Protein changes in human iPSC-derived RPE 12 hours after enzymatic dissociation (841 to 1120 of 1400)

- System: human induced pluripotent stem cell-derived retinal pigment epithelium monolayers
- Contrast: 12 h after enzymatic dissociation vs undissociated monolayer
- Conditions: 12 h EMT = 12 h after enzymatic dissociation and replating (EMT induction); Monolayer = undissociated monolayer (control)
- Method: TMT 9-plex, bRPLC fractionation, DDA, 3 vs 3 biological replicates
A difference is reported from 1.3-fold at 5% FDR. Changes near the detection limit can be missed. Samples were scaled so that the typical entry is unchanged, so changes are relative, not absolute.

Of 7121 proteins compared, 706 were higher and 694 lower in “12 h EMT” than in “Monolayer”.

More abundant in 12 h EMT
symbol	protein id	fold	q
DHX34	Q14147	1.4-fold	5e-05
KRT18	P05783	1.4-fold	2e-06
CDK6	Q00534	1.4-fold	1e-06
SMAD3	P84022	1.4-fold	2e-06
NSUN2	Q08J23	1.4-fold	2e-06
DIMT1	Q9UNQ2	1.4-fold	2e-06
FABP5	Q01469	1.4-fold	2e-06
ZNF106	Q9H2Y7	1.4-fold	4e-05
MPHOSPH10	O00566	1.4-fold	2e-06
PDCD5	O14737	1.4-fold	2e-06
RRAD	P55042	1.4-fold	4e-06
DDX49	Q9Y6V7	1.4-fold	2e-06
ANAPC10	Q9UM13	1.4-fold	0.0002
PUM3	Q15397	1.4-fold	2e-06
KMT2D	O14686	1.4-fold	2e-06
KRI1	Q8N9T8	1.4-fold	2e-06
CLNS1A	P54105	1.4-fold	4e-06
FBXO9	Q9UK97	1.4-fold	3e-05
TRAF3IP2	O43734	1.4-fold	2e-05
USP1	O94782	1.4-fold	1e-05
YTHDF3	Q7Z739	1.4-fold	1e-06
RPIA	P49247	1.4-fold	2e-06
YTHDF2	Q9Y5A9	1.4-fold	2e-06
FSAF1	Q8NDD1	1.4-fold	9e-06
ELL	P55199	1.4-fold	0.0001
WDR3	Q9UNX4	1.4-fold	2e-06
BMP2K	Q9NSY1	1.4-fold	9e-06
CPA4	Q9UI42	1.4-fold	2e-06
FNIP1	Q8TF40	1.4-fold	0.001
TPM3	P06753	1.4-fold	0.0001
DHPS	P49366	1.4-fold	2e-06
HAUS1	Q96CS2	1.4-fold	4e-06
NXT1	Q9UKK6	1.4-fold	2e-05
NRBF2	Q96F24	1.4-fold	0.001
MAP1LC3B/MAP1LC3B2/MAP1LC3A	Q9GZQ8	1.4-fold	2e-06
TRIM27	P14373	1.4-fold	3e-05
SRGAP2/SRGAP2B/SRGAP2C	O75044	1.4-fold	2e-06
TRIR	Q9BQ61	1.4-fold	2e-06
PRKAR1A	P10644	1.4-fold	2e-06
MTPN	P58546	1.4-fold	0.007
MAP4K5	Q9Y4K4	1.4-fold	3e-06
PHACTR2	O75167	1.4-fold	2e-06
RBM28	Q9NW13	1.4-fold	2e-06
SLAIN2	Q9P270	1.4-fold	3e-06
RWDD1	Q9H446	1.4-fold	5e-05
AFTPH	Q6ULP2	1.4-fold	2e-06
AATF	Q9NY61	1.4-fold	2e-06
MED17	Q9NVC6	1.4-fold	3e-06
ZC3H15	Q8WU90	1.4-fold	3e-06
TPM4	P67936	1.4-fold	0.0003
HNRNPDL	O14979	1.4-fold	2e-06
RPLP2	P05387	1.4-fold	0.0002
CHORDC1	Q9UHD1	1.4-fold	2e-06
ZNF593	O00488	1.4-fold	0.0001
DDX27	Q96GQ7	1.4-fold	3e-06
CHST3	Q7LGC8	1.4-fold	4e-05
NOC4L	Q9BVI4	1.4-fold	3e-06
TYMS	P04818	1.4-fold	0.0002
PTPRJ	Q12913	1.4-fold	3e-05
UTP6	Q9NYH9	1.4-fold	3e-06
ZBTB11	O95625	1.4-fold	4e-06
HYPK	Q9NX55	1.4-fold	9e-05
CIR1	Q86X95	1.4-fold	0.0002
ACTR8	Q9H981	1.4-fold	8e-06
TP53BP2	Q13625	1.4-fold	3e-06
NRP2	O60462	1.4-fold	3e-06
SBNO1	A3KN83	1.4-fold	3e-06
TGIF1	Q15583	1.4-fold	0.001
LRRC59	Q96AG4	1.4-fold	3e-06
RASA2	Q15283	1.4-fold	3e-05
EIF5B	O60841	1.4-fold	3e-06
DNAJC2	Q99543	1.4-fold	3e-06
MAPKAPK5	Q8IW41	1.4-fold	0.001
SH3BP5L	Q7L8J4	1.4-fold	3e-06
LAMC2	Q13753	1.4-fold	1e-05
RRP36	Q96EU6	1.4-fold	0.001
EIF5A/EIF5AL1	P63241	1.4-fold	3e-06
HARS1	P12081	1.4-fold	4e-06
EIF2S2	P20042	1.4-fold	4e-06
IGFBP3	P17936	1.4-fold	4e-06
PAPOLG	Q9BWT3	1.4-fold	3e-05
MAP1B	P46821	1.4-fold	4e-06
BICD2	Q8TD16	1.4-fold	3e-06
DCUN1D5	Q9BTE7	1.4-fold	4e-06
POLR2E	P19388	1.4-fold	5e-06
TIMM23/TIMM23B	O14925	1.4-fold	4e-06
TRIM9	Q9C026	1.4-fold	0.0001
RPL27	P61353	1.4-fold	5e-06
PYROXD1	Q8WU10	1.4-fold	5e-06
PA2G4	Q9UQ80	1.4-fold	4e-06
CCT2	P78371	1.4-fold	4e-06
MCM5	P33992	1.4-fold	4e-06
ZFAND3	Q9H8U3	1.4-fold	7e-05
JADE1	Q6IE81	1.4-fold	9e-05
NEXN	Q0ZGT2	1.4-fold	4e-06
RPS5	P46782	1.4-fold	4e-06
NUP50	Q9UKX7	1.4-fold	3e-06
PYGO1	Q9Y3Y4	1.4-fold	0.0002
KPNA3	O00505	1.4-fold	4e-06
EBNA1BP2	Q99848	1.4-fold	4e-06
CDC37	Q16543	1.4-fold	4e-06
CBFB	Q13951	1.4-fold	2e-05
TAX1BP3	O14907	1.4-fold	4e-06
RPS29	P62273	1.4-fold	8e-06
JMJD6	Q6NYC1	1.4-fold	4e-06
GTPBP2	Q9BX10	1.4-fold	0.002
FERMT2	Q96AC1	1.4-fold	4e-06
MALT1	Q9UDY8	1.4-fold	2e-05
ZPR1	O75312	1.4-fold	4e-06
FNDC3A	Q9Y2H6	1.4-fold	4e-06
MYH9	P35579	1.4-fold	4e-06
UBAP1	Q9NZ09	1.4-fold	4e-06
SHOC2	Q9UQ13	1.4-fold	9e-06
DHX37	Q8IY37	1.4-fold	5e-06
POLR2G	P62487	1.4-fold	5e-06
DCAF13	Q9NV06	1.4-fold	5e-06
NCBP2	P52298	1.4-fold	7e-06
NAT10	Q9H0A0	1.4-fold	4e-06
SRA1	Q9HD15	1.4-fold	6e-05
INTS9	Q9NV88	1.4-fold	0.0002
STRAP	Q9Y3F4	1.4-fold	4e-06
UBAP2	Q5T6F2	1.4-fold	4e-06
RANBP9	Q96S59	1.4-fold	5e-06
ENAH	Q8N8S7	1.4-fold	5e-06
EIF4B	P23588	1.4-fold	5e-06
RNF41	Q9H4P4	1.4-fold	0.007
KCTD10	Q9H3F6	1.4-fold	5e-06
CORO1A	P31146	1.4-fold	8e-06
RPS27	P42677	1.4-fold	5e-06
CPEB4	Q17RY0	1.4-fold	5e-06
DYNLL1	P63167	1.4-fold	5e-06
CRYAB	P02511	1.4-fold	5e-06
EIF1AX/EIF1AY	P47813	1.4-fold	5e-06
STAU1	O95793	1.4-fold	5e-06
MYL12B/MYL12A	O14950	1.4-fold	4e-06
FILIP1L	Q4L180	1.4-fold	1e-05
SDAD1	Q9NVU7	1.4-fold	5e-06
VAV2	P52735	1.4-fold	6e-06
USP33	Q8TEY7	1.4-fold	5e-06
UBE2M	P61081	1.3-fold	6e-06

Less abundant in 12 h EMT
gene name	accession	fold	q
COP1	Q8NHY2	1.5-fold	6e-05
LMBRD1	Q9NUN5	1.5-fold	9e-07
PAM	P19021	1.5-fold	0.0006
PTPRM	P28827	1.5-fold	1e-05
FARP1	Q9Y4F1	1.5-fold	1e-06
CFI	P05156	1.5-fold	3e-06
PCP4	P48539	1.5-fold	0.0001
PRDX4	Q13162	1.5-fold	1e-06
MXRA7	P84157	1.5-fold	3e-06
ST3GAL4	Q11206	1.5-fold	8e-07
SLC3A2	P08195	1.5-fold	1e-06
PLXDC2	Q6UX71	1.5-fold	3e-06
H1-10	Q92522	1.5-fold	2e-06
DNASE2	O00115	1.5-fold	1e-06
APLP2	Q06481	1.5-fold	4e-06
PRSS23	O95084	1.5-fold	1e-06
FZD6	O60353	1.5-fold	4e-06
CDKN1B	P46527	1.5-fold	2e-05
TSPAN14	Q8NG11	1.5-fold	2e-06
TMEM181	Q9P2C4	1.5-fold	3e-05
GLI3/GLI2/GLI1	P10071	1.5-fold	9e-05
FRRS1L	Q9P0K9	1.5-fold	7e-06
EDIL3	O43854	1.5-fold	2e-06
SCPEP1	Q9HB40	1.5-fold	1e-06
ASAH1	Q13510	1.5-fold	1e-06
THBS3	P49746	1.4-fold	1e-06
JAM3	Q9BX67	1.4-fold	1e-06
GAS2	O43903	1.4-fold	3e-05
SGCB	Q16585	1.4-fold	1e-06
TMEM231	Q9H6L2	1.4-fold	1e-06
NOTCH2	Q04721	1.4-fold	1e-06
CSF1	P09603	1.4-fold	5e-06
CGNL1	Q0VF96	1.4-fold	1e-06
VPS54	Q9P1Q0	1.4-fold	6e-05
LNPEP	Q9UIQ6	1.4-fold	1e-06
AMOT	Q4VCS5	1.4-fold	0.0001
SLC44A2	Q8IWA5	1.4-fold	1e-06
CPVL	Q9H3G5	1.4-fold	8e-07
TRAPPC9	Q96Q05	1.4-fold	2e-06
ADCK1	Q86TW2	1.4-fold	1e-06
ABCB9	Q9NP78	1.4-fold	1e-06
DHRS3	O75911	1.4-fold	1e-06
SEMA4C	Q9C0C4	1.4-fold	6e-05
EHD3	Q9NZN3	1.4-fold	1e-06
SLC13A3	Q8WWT9	1.4-fold	1e-05
SMARCAL1	Q9NZC9	1.4-fold	9e-05
NAGPA	Q9UK23	1.4-fold	2e-06
COX7A2	P14406	1.4-fold	0.0001
ERG28	Q9UKR5	1.4-fold	5e-05
CHCHD2/CHCHD2P9	Q9Y6H1	1.4-fold	1e-06
ADCY6/ADCY5	O43306	1.4-fold	7e-05
GLG1	Q92896	1.4-fold	2e-06
SLC24A5	Q71RS6	1.4-fold	2e-05
BCO1	Q9HAY6	1.4-fold	2e-06
MAP6	Q96JE9	1.4-fold	5e-05
GGT5	P36269	1.4-fold	2e-05
ABCA3	Q99758	1.4-fold	2e-06
SGK3	Q96BR1	1.4-fold	1e-06
FTL	P02792	1.4-fold	1e-06
EFR3B	Q9Y2G0	1.4-fold	2e-06
NBR1	Q14596	1.4-fold	0.0002
CP	P00450	1.4-fold	1e-06
ENO3	P13929	1.4-fold	3e-05
NFIX	Q14938	1.4-fold	2e-06
PLEKHB1	Q9UF11	1.4-fold	3e-06
FAAH	O00519	1.4-fold	2e-06
PLEKHA7	Q6IQ23	1.4-fold	2e-06
PMEL	P40967	1.4-fold	2e-06
P2RX4	Q99571	1.4-fold	2e-06
CTNNA2	P26232	1.4-fold	2e-05
SLC16A1	P53985	1.4-fold	2e-06
CTNNA1	P35221	1.4-fold	2e-06
KDM3A	Q9Y4C1	1.4-fold	3e-05
SERINC1	Q9NRX5	1.4-fold	1e-06
SEPTIN6	Q14141	1.4-fold	2e-06
GLB1L	Q6UWU2	1.4-fold	2e-06
CNEP1R1	Q8N9A8	1.4-fold	0.0001
SPNS1	Q9H2V7	1.4-fold	2e-06
DACH1	Q9UI36	1.4-fold	1e-05
COQ8A	Q8NI60	1.4-fold	2e-06
SMTNL2	Q2TAL5	1.4-fold	0.001
LIPE	Q05469	1.4-fold	2e-06
COL14A1	Q05707	1.4-fold	4e-06
ABLIM2	Q6H8Q1	1.4-fold	0.0001
MTG2	Q9H4K7	1.4-fold	0.0009
CYP27A1	Q02318	1.4-fold	2e-06
SSBP3	Q9BWW4	1.4-fold	4e-05
SLC35F6	Q8N357	1.4-fold	3e-06
PLIN4	Q96Q06	1.4-fold	2e-06
SLC18B1	Q6NT16	1.4-fold	9e-05
SERPINA3	P01011	1.4-fold	7e-06
BBS4	Q96RK4	1.4-fold	7e-05
MTSS1	O43312	1.4-fold	4e-06
TUT4	Q5TAX3	1.4-fold	3e-05
CTHRC1	Q96CG8	1.4-fold	3e-05
CHDH	Q8NE62	1.4-fold	3e-06
SDC2	P34741	1.4-fold	4e-05
JUP	P14923	1.4-fold	3e-06
MRPL49	Q13405	1.4-fold	2e-06
GYG1	P46976	1.4-fold	0.0001
PRUNE1	Q86TP1	1.4-fold	3e-06
PPP1R13B	Q96KQ4	1.4-fold	3e-06
DGAT1	O75907	1.4-fold	1e-05
MRPL57	Q9BQC6	1.4-fold	2e-05
PLBD1	Q6P4A8	1.4-fold	3e-06
CNTFR	P26992	1.4-fold	1e-05
LPGAT1	Q92604	1.4-fold	0.0001
MOCS1	Q9NZB8	1.4-fold	3e-06
TRIM2	Q9C040	1.4-fold	3e-06
TTN	Q8WZ42	1.4-fold	4e-06
IMPACT	Q9P2X3	1.4-fold	3e-06
GNAO1	P09471	1.4-fold	2e-05
ZNF292	O60281	1.4-fold	6e-06
SSX2IP	Q9Y2D8	1.4-fold	2e-05
STRIP2	Q9ULQ0	1.4-fold	3e-06
HAGHL	Q6PII5	1.4-fold	1e-05
SERPINB1	P30740	1.4-fold	4e-05
NDUFB1	O75438	1.4-fold	3e-06
CBX4	O00257	1.4-fold	0.0001
FBXL20	Q96IG2	1.4-fold	3e-06
SDK2	Q58EX2	1.4-fold	3e-05
MFRP	Q9BY79	1.4-fold	0.004
TECPR1	Q7Z6L1	1.4-fold	3e-05
SLC27A6	Q9Y2P4	1.4-fold	3e-06
GOLIM4	O00461	1.4-fold	3e-06
BNIP3	Q12983	1.4-fold	0.0001
HEPH	Q9BQS7	1.4-fold	0.0005
ATP8A1	Q9Y2Q0	1.4-fold	4e-06
ATP6AP2	O75787	1.4-fold	4e-06
TPRN	Q4KMQ1	1.4-fold	4e-06
C1QTNF5	Q9BXJ0	1.4-fold	4e-06
PSMB6	P28072	1.4-fold	4e-06
MCUB	Q9NWR8	1.4-fold	0.0001
CRYBG1	Q9Y4K1	1.4-fold	4e-06
PTK7	Q13308	1.4-fold	3e-06
SLC25A35	Q3KQZ1	1.4-fold	1e-05
ABHD4	Q8TB40	1.4-fold	4e-05
PLPP2	O43688	1.4-fold	8e-05
ZBTB4	Q9P1Z0	1.4-fold	6e-05
LSR	Q86X29	1.4-fold	6e-06